Title: Pseudomonas aeruginosa PA14_65640 Phytase-like domain-containing protein [A0A0H2ZI57]

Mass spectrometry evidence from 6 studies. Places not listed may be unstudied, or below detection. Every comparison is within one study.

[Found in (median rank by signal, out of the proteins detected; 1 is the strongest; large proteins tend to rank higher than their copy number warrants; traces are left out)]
- pellicle biofilm: rank 590 of 1800 (1 study)
- cultured cells: rank 1300 of 2600 (6 studies, 1100 to 1800)

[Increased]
- nutrient-replete growth vs 48 h nitrogen starvation, in Pseudomonas aeruginosa UCBPP-PA14 cells in MOPS minimal medium: 1.6× (n=4)